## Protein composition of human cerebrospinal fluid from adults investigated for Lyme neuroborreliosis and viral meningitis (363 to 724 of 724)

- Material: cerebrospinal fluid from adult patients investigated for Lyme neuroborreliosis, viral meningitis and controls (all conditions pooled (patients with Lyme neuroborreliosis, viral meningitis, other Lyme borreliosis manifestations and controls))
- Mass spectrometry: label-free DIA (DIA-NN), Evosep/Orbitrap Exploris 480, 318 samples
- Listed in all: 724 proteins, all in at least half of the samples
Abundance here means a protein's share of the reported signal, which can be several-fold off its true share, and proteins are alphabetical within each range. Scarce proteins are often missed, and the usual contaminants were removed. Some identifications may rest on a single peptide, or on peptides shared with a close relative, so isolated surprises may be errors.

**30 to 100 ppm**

| Gene | Protein |
| --- | --- |
| ADGRB2 | Adhesion G protein-coupled receptor B2 |
| ADGRL1 | Adhesion G protein-coupled receptor L1 |
| ADGRL3 | Adhesion G protein-coupled receptor L3 |
| ALDOC | Fructose-bisphosphate aldolase C |
| APOF | Apolipoprotein F |
| ATRN | Attractin |
| BPNT2 | Golgi-resident adenosine 3',5'-bisphosphate 3'-phosphatase |
| C16orf89 | UPF0764 protein C16orf89 |
| C8G | Complement component C8 gamma chain |
| CADM2 | Cell adhesion molecule 2 |
| CD5L | CD5 antigen-like |
| CDH4 | Cadherin-4 |
| CGREF1 | Cell growth regulator with EF hand domain protein 1 |
| CNTFR | Ciliary neurotrophic factor receptor subunit alpha |
| CNTNAP4 | Contactin-associated protein-like 4 |
| COL15A1 | Collagen alpha-1(XV) chain |
| COL1A2 | Collagen alpha-2(I) chain |
| CRP | C-reactive protein |
| CTBS | Di-N-acetylchitobiase |
| CTSC | Dipeptidyl peptidase 1 |
| CTSS | Cathepsin S |
| ECM2 | Extracellular matrix protein 2 |
| ENO1 | Alpha-enolase |
| F10 | Coagulation factor X |
| FAT2 | Protocadherin Fat 2 |
| FBLN5 | Fibulin-5 |
| FETUB | Fetuin-B |
| FGFR2 | Fibroblast growth factor receptor 2 |
| FMOD | Fibromodulin |
| GAPDH | Glyceraldehyde-3-phosphate dehydrogenase |
| GRIA4 | Glutamate receptor 4 |
| HABP2 | Factor VII-activating protease |
| HEXA | Beta-hexosaminidase subunit alpha |
| HEXB | Beta-hexosaminidase subunit beta |
| HGFAC | Hepatocyte growth factor activator serine protease |
| HSP90B1 | Endoplasmin |
| HSPA8 | Heat shock cognate 71 kDa protein |
| IGHV1-18 | Immunoglobulin heavy variable 1-18 |
| IGHV1-69 | Immunoglobulin heavy variable 1-69 |
| IGHV4-34 | Immunoglobulin heavy variable 4-34 |
| IGKV6-21 | Immunoglobulin kappa variable 6-21 |
| IGLV2-18 | Immunoglobulin lambda variable 2-18 |
| IGLV6-57 | Immunoglobulin lambda variable 6-57 |
| IGSF21 | Immunoglobulin superfamily member 21 |
| ITIH3 | Inter-alpha-trypsin inhibitor heavy chain H3 |
| ITIH5 | Inter-alpha-trypsin inhibitor heavy chain H5 |
| KIT | Mast/stem cell growth factor receptor Kit |
| LAMP1 | Lysosome-associated membrane glycoprotein 1 |
| MAN1A1 | Mannosyl-oligosaccharide 1,2-alpha-mannosidase IA |
| MANBA | Beta-mannosidase |
| MIA | Melanoma-derived growth regulatory protein |
| MST1 | Hepatocyte growth factor-like protein |
| NECTIN1 | Nectin-1 |
| NID1 | Nidogen-1 |
| OAF | Out at first protein homolog |
| PDGFB | Platelet-derived growth factor subunit B |
| PGAM1 | Phosphoglycerate mutase 1 |
| PLD3 | 5'-3' exonuclease PLD3 |
| PLXNB2 | Plexin-B2 |
| POMGNT1 | Protein O-linked-mannose beta-1,2-N-acetylglucosaminyltransferase 1 |
| PON3 | Serum paraoxonase/lactonase 3 |
| PPIC | Peptidyl-prolyl cis-trans isomerase C |
| PSAP | Prosaposin |
| PTPRD | Receptor-type tyrosine-protein phosphatase delta |
| RGMB | Repulsive guidance molecule B |
| RTN4R | Reticulon-4 receptor |
| SERPINA5 | Plasma serine protease inhibitor |
| SEZ6 | Seizure protein 6 homolog |
| SIAE | Sialate O-acetylesterase |
| SPOCK1 | Testican-1 |
| SPOCK3 | Testican-3 |
| SRGN | Serglycin |
| TCN2 | Transcobalamin-2 |
| TMEM132A | Transmembrane protein 132A |
| TNFRSF21 | Tumor necrosis factor receptor superfamily member 21 |
| TNXB | Tenascin-X |
| TPP1 | Tripeptidyl-peptidase 1 |
| WFIKKN2 | WAP, Kazal, immunoglobulin, Kunitz and NTR domain-containing protein 2 |
| YWHAZ | 14-3-3 protein zeta/delta |

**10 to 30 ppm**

| Symbol | Name |
| --- | --- |
| ABCC2 | ATP-binding cassette sub-family C member 2 |
| ADA2 | Adenosine deaminase 2 |
| ADAMTS1 | A disintegrin and metalloproteinase with thrombospondin motifs 1 |
| ADIPOQ | Adiponectin |
| AEBP1 | Adipocyte enhancer-binding protein 1 |
| ANGPTL7 | Angiopoietin-related protein 7 |
| ANPEP | Aminopeptidase N |
| APOL1 | Apolipoprotein L1 |
| ARHGDIB | Rho GDP-dissociation inhibitor 2 |
| ASAH1 | Acid ceramidase |
| B3GNT2 | N-acetyllactosaminide beta-1,3-N-acetylglucosaminyltransferase 2 |
| B4GALT1 | Beta-1,4-galactosyltransferase 1 |
| BCHE | Cholinesterase |
| C1QTNF3 | Complement C1q tumor necrosis factor-related protein 3 |
| C1QTNF5 | Complement C1q tumor necrosis factor-related protein 5 |
| C4BPA | C4b-binding protein alpha chain |
| CA4 | Carbonic anhydrase 4 |
| CACHD1 | VWFA and cache domain-containing protein 1 |
| CALB1 | Calbindin |
| CAMK2A | Calcium/calmodulin-dependent protein kinase type II subunit alpha |
| CANT1 | Soluble calcium-activated nucleotidase 1 |
| CANX | Calnexin |
| CARTPT | Cocaine- and amphetamine-regulated transcript protein |
| CBLN1 | Cerebellin-1 |
| CBLN3 | Cerebellin-3 |
| CCN3 | CCN family member 3 |
| CD248 | Endosialin |
| CDH5 | Cadherin-5 |
| CDH6 | Cadherin-6 |
| CDH8 | Cadherin-8 |
| CELSR2 | Cadherin EGF LAG seven-pass G-type receptor 2 |
| CHI3L2 | Chitinase-3-like protein 2 |
| CLEC11A | C-type lectin domain family 11 member A |
| CLN5 | Bis(monoacylglycero)phosphate synthase CLN5 |
| CLSTN3 | Calsyntenin-3 |
| CNTN4 | Contactin-4 |
| CNTNAP2 | Contactin-associated protein-like 2 |
| COL3A1 | Collagen alpha-1(III) chain |
| COL6A3 | Collagen alpha-3(VI) chain |
| CORO1A | Coronin-1A |
| COTL1 | Coactosin-like protein |
| CPN1 | Carboxypeptidase N catalytic chain |
| CPVL | Probable serine carboxypeptidase CPVL |
| CST6 | Cystatin-M |
| CSTB | Cystatin-B |
| CTSF | Cathepsin F |
| DCC | Netrin receptor DCC |
| DPP6 | A-type potassium channel modulatory protein DPP6 |
| DPP7 | Dipeptidyl peptidase 2 |
| EFNB2 | Ephrin-B2 |
| ENO2 | Gamma-enolase |
| ENPP5 | Ectonucleotide pyrophosphatase/phosphodiesterase family member 5 |
| EPHA5 | Ephrin type-A receptor 5 |
| F9 | Coagulation factor IX |
| FBLN7 | Fibulin-7 |
| FCGR2A | Low affinity immunoglobulin gamma Fc region receptor II-a |
| FGFR3 | Fibroblast growth factor receptor 3 |
| FSTL4 | Follistatin-related protein 4 |
| FUCA1 | Tissue alpha-L-fucosidase |
| GALNT2 | Polypeptide N-acetylgalactosaminyltransferase 2 |
| GANAB | Neutral alpha-glucosidase AB |
| GAS6 | Growth arrest-specific protein 6 |
| GDA | Guanine deaminase |
| GLDN | Gliomedin |
| GPC1 | Glypican-1 |
| GPLD1 | Phosphatidylinositol-glycan-specific phospholipase D |
| GPR158 | Metabotropic glycine receptor |
| GPR37 | Prosaposin receptor GPR37 |
| GSTO1 | Glutathione S-transferase omega-1 |
| HLA-A | HLA class I histocompatibility antigen, A alpha chain |
| HS6ST3 | Heparan-sulfate 6-O-sulfotransferase 3 |
| HYOU1 | Hypoxia up-regulated protein 1 |
| ICAM5 | Intercellular adhesion molecule 5 |
| IGHV1-24 | Immunoglobulin heavy variable 1-24 |
| IGHV3-30/IGHV3-30-5 | Immunoglobulin heavy variable 3-30 |
| IGHV3-38-3 | Probable non-functional immunoglobulin heavy variable 3-38-3 |
| IGHV3-73 | Immunoglobulin heavy variable 3-73 |
| IGHV4-4 | Immunoglobulin heavy variable 4-4 |
| IGKJ5 |  |
| IGKV1-17 | Immunoglobulin kappa variable 1-17 |
| IGKV1D-8 | Immunoglobulin kappa variable 1D-8 |
| IGKV2-40/IGKV2D-40 | Immunoglobulin kappa variable 2-40 |
| IGKV6D-21 | Immunoglobulin kappa variable 6D-21 |
| IGLON5 | IgLON family member 5 |
| IGLV1-36 | Immunoglobulin lambda variable 1-36 |
| IGLV5-45 | Immunoglobulin lambda variable 5-45 |
| IGLV9-49 | Immunoglobulin lambda variable 9-49 |
| JAM3 | Junctional adhesion molecule C |
| LAMC1 | Laminin subunit gamma-1 |
| LCN2 | Neutrophil gelatinase-associated lipocalin |
| LDHA | L-lactate dehydrogenase A chain |
| LGALS1 | Galectin-1 |
| LINGO1 | Leucine-rich repeat and immunoglobulin-like domain-containing nogo receptor-interacting protein 1 |
| LRP1 | Prolow-density lipoprotein receptor-related protein 1 |
| MAN1C1 | Mannosyl-oligosaccharide 1,2-alpha-mannosidase IC |
| MAN2A2 | Alpha-mannosidase 2x |
| MANSC1 | MANSC domain-containing protein 1 |
| MGAT1 | Alpha-1,3-mannosyl-glycoprotein 2-beta-N-acetylglucosaminyltransferase |
| MINPP1 | Multiple inositol polyphosphate phosphatase 1 |
| MOG | Myelin-oligodendrocyte glycoprotein |
| MRC1 | Macrophage mannose receptor 1 |
| MYDGF | Myeloid-derived growth factor |
| MYO15B | Unconventional myosin-XVB |
| NDRG2 | Protein NDRG2 |
| NPDC1 | Neural proliferation differentiation and control protein 1 |
| NPPC | C-type natriuretic peptide |
| NPTX2 | Neuronal pentraxin-2 |
| NRP1 | Neuropilin-1 |
| NRP2 | Neuropilin-2 |
| NSG1 | Neuronal vesicle trafficking-associated protein 1 |
| OLFML3 | Olfactomedin-like protein 3 |
| P4HB | Protein disulfide-isomerase |
| PAPLN | Papilin |
| PCDH1 | Protocadherin-1 |
| PCDH7 | Protocadherin-7 |
| PCDHAC2 | Protocadherin alpha-C2 |
| PCMT1 | Protein-L-isoaspartate(D-aspartate) O-methyltransferase |
| PGK1 | Phosphoglycerate kinase 1 |
| PIK3IP1 | Phosphoinositide-3-kinase-interacting protein 1 |
| PITHD1 | PITH domain-containing protein 1 |
| PLXDC1 | Plexin domain-containing protein 1 |
| PODXL2 | Podocalyxin-like protein 2 |
| PRCP | Lysosomal Pro-X carboxypeptidase |
| PRDX1 | Peroxiredoxin-1 |
| PRELP | Prolargin |
| PROC | Vitamin K-dependent protein C |
| PROZ | Vitamin K-dependent protein Z |
| PTPRF | Receptor-type tyrosine-protein phosphatase F |
| PTPRK | Receptor-type tyrosine-protein phosphatase kappa |
| PTPRN | Receptor-type tyrosine-protein phosphatase-like N |
| PVR | Poliovirus receptor |
| QDPR | Dihydropteridine reductase |
| RGMA | Repulsive guidance molecule A |
| ROBO1 | Roundabout homolog 1 |
| SEC23IP | SEC23-interacting protein |
| SELENOM | Selenoprotein M |
| SERPINB1 | Leukocyte elastase inhibitor |
| SGCE | Epsilon-sarcoglycan |
| SH3BGRL | Adapter SH3BGRL |
| SHBG | Sex hormone-binding globulin |
| SHISA6 | Protein shisa-6 |
| SLC3A2 | Amino acid transporter heavy chain SLC3A2 |
| SLITRK4 | SLIT and NTRK-like protein 4 |
| SMPDL3B | Acid sphingomyelinase-like phosphodiesterase 3b |
| SORL1 | Sortilin-related receptor |
| SORT1 | Sortilin |
| SPARC | SPARC |
| SPOCK2 | Testican-2 |
| SPON1 | Spondin-1 |
| SUSD5 | Sushi domain-containing protein 5 |
| TAGLN | Transgelin |
| TALDO1 | Transaldolase |
| TGFBR3 | Transforming growth factor beta receptor type 3 |
| TGOLN2 | Trans-Golgi network integral membrane protein 2 |
| THBS2 | Thrombospondin-2 |
| TNR | Tenascin-R |
| TREM2 | Triggering receptor expressed on myeloid cells 2 |
| TWSG1 | Twisted gastrulation protein homolog 1 |
| TYRO3 | Tyrosine-protein kinase receptor TYRO3 |
| VIM | Vimentin |
| YWHAB | 14-3-3 protein beta/alpha |

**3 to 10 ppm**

| Gene | Description |
| --- | --- |
| ABHD14B | Putative protein-lysine deacylase ABHD14B |
| ACYP2 | Acylphosphatase-2 |
| ADGRB3 | Adhesion G protein-coupled receptor B3 |
| AMY2B | Alpha-amylase 2B |
| ANXA5 | Annexin A5 |
| ANXA6 | Annexin A6 |
| B3GALNT1 | UDP-GalNAc:beta-1,3-N-acetylgalactosaminyltransferase 1 |
| BASP1 | Brain acid soluble protein 1 |
| BTN2A1/BTN2A2 | Butyrophilin subfamily 2 member A1 |
| CACNA2D2 | Voltage-dependent calcium channel subunit alpha-2/delta-2 |
| CACNA2D3 | Voltage-dependent calcium channel subunit alpha-2/delta-3 |
| CAMK2B | Calcium/calmodulin-dependent protein kinase type II subunit beta |
| CBR1 | Carbonyl reductase [NADPH] 1 |
| CDH11 | Cadherin-11 |
| CDH15 | Cadherin-15 |
| CHAD | Chondroadherin |
| CHST10 | Carbohydrate sulfotransferase 10 |
| CHST15 | Carbohydrate sulfotransferase 15 |
| CLIC1 | Chloride intracellular channel protein 1 |
| CNTN6 | Contactin-6 |
| COL4A2 | Collagen alpha-2(IV) chain |
| COMP | Cartilage oligomeric matrix protein |
| CREG1 | Protein CREG1 |
| DDAH1 | N(G),N(G)-dimethylarginine dimethylaminohydrolase 1 |
| DDR1 | Epithelial discoidin domain-containing receptor 1 |
| DGCR2 | Integral membrane protein DGCR2/IDD |
| EFEMP2 | EGF-containing fibulin-like extracellular matrix protein 2 |
| EGFR | Epidermal growth factor receptor |
| EIF5A | Eukaryotic translation initiation factor 5A-1 |
| ENPP4 | Bis(5'-adenosyl)-triphosphatase ENPP4 |
| FAIM2 | Protein lifeguard 2 |
| FAM20C | Extracellular serine/threonine protein kinase FAM20C |
| FBLN2 | Fibulin-2 |
| FRRS1L | DOMON domain-containing protein FRRS1L |
| FRZB | Secreted frizzled-related protein 3 |
| FTH1 | Ferritin heavy chain |
| FTL | Ferritin light chain |
| FUT11 | GDP-fucose protein O-fucosyltransferase 4 |
| GALNT7 | N-acetylgalactosaminyltransferase 7 |
| GDI2 | Rab GDP dissociation inhibitor beta |
| GGT7 | Glutathione hydrolase 7 |
| GLOD4 | Glyoxalase domain-containing protein 4 |
| GNS | N-acetylglucosamine-6-sulfatase |
| GOT2 | Aspartate aminotransferase, mitochondrial |
| GPI | Glucose-6-phosphate isomerase |
| GRB2 | Growth factor receptor-bound protein 2 |
| GSR | Glutathione reductase, mitochondrial |
| GSS | Glutathione synthetase |
| HSPA13 | Heat shock 70 kDa protein 13 |
| HSPA1A/HSPA1B | Heat shock 70 kDa protein 1A |
| HTRA1 | Serine protease HTRA1 |
| HYAL1 | Hyaluronidase-1 |
| IGHV1-3 | Immunoglobulin heavy variable 1-3 |
| IGHV2-5 | Immunoglobulin heavy variable 2-5 |
| ITGA7 | Integrin alpha-7 |
| LAMA2 | Laminin subunit alpha-2 |
| LBP | Lipopolysaccharide-binding protein |
| LGALS3 | Galectin-3 |
| LTF | Lactotransferrin |
| MAG | Myelin-associated glycoprotein |
| MARCKS | Myristoylated alanine-rich C-kinase substrate |
| MGP | Matrix Gla protein |
| MIA3 | Transport and Golgi organization protein 1 homolog |
| MLEC | Malectin |
| MRC2 | C-type mannose receptor 2 |
| MSN | Moesin |
| NAGLU | Alpha-N-acetylglucosaminidase |
| NCSTN | Nicastrin |
| NDRG4 | Protein NDRG4 |
| NEU1 | Sialidase-1 |
| NLGN2 | Neuroligin-2 |
| NTNG1 | Netrin-G1 |
| OSCAR | Osteoclast-associated immunoglobulin-like receptor |
| PARK7 | Parkinson disease protein 7 |
| PCDH17 | Protocadherin-17 |
| PCDH9 | Protocadherin-9 |
| PEPD | Xaa-Pro dipeptidase |
| PILRA | Paired immunoglobulin-like type 2 receptor alpha |
| PLA2G15 | Lysosomal phospholipase A and acyltransferase |
| PLD4 | 5'-3' exonuclease PLD4 |
| PLXNB1 | Plexin-B1 |
| PRAP1 | Proline-rich acidic protein 1 |
| QSOX2 | Sulfhydryl oxidase 2 |
| RNASE2 | Non-secretory ribonuclease |
| RNASE4 | Ribonuclease 4 |
| RTN4RL1 | Reticulon-4 receptor-like 1 |
| S100B | Protein S100-B |
| SCN3B | Sodium channel regulatory subunit beta-3 |
| SEMA3G | Semaphorin-3G |
| SEMA4B | Semaphorin-4B |
| SEMA6D | Semaphorin-6D |
| SH3BGRL3 | SH3 domain-binding glutamic acid-rich-like protein 3 |
| SLC39A10 | Zinc transporter ZIP10 |
| SORCS3 | VPS10 domain-containing receptor SorCS3 |
| SPINT2 | Kunitz-type protease inhibitor 2 |
| SPON2 | Spondin-2 |
| ST6GALNAC1 | Alpha-N-acetylgalactosaminide alpha-2,6-sialyltransferase 1 |
| ST8SIA3 | Alpha-N-acetylneuraminate alpha-2,8-sialyltransferase ST8SIA3 |
| TAC3 | Tachykinin-3 |
| THBS1 | Thrombospondin-1 |
| TKT | Transketolase |
| TXNDC17 | Thioredoxin domain-containing protein 17 |
| TXNDC5 | Thioredoxin domain-containing protein 5 |
| VMO1 | Vitelline membrane outer layer protein 1 homolog |
| XYLT1 | Xylosyltransferase 1 |
| YWHAG | 14-3-3 protein gamma |

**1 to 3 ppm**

| Gene name | Name |
| --- | --- |
| ABHD14A | Protein ABHD14A |
| BGN | Biglycan |
| C1QTNF4 | Complement C1q tumor necrosis factor-related protein 4 |
| DBH | Dopamine beta-hydroxylase |
| ERAP1 | Endoplasmic reticulum aminopeptidase 1 |
| FAM174A | Membrane protein FAM174A |
| LAMB2 | Laminin subunit beta-2 |
| MXRA7 | Matrix-remodeling-associated protein 7 |
| PCDH10 | Protocadherin-10 |
| PCSK1 | Neuroendocrine convertase 1 |
| PCSK9 | Proprotein convertase subtilisin/kexin type 9 |
| SERPINB6 | Serpin B6 |
| TMEM132B | Transmembrane protein 132B |
| VWC2 | Brorin |

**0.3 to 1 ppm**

| Gene | Name |
| --- | --- |
| CPM | Carboxypeptidase M |
| GABARAPL2 | Gamma-aminobutyric acid receptor-associated protein-like 2 |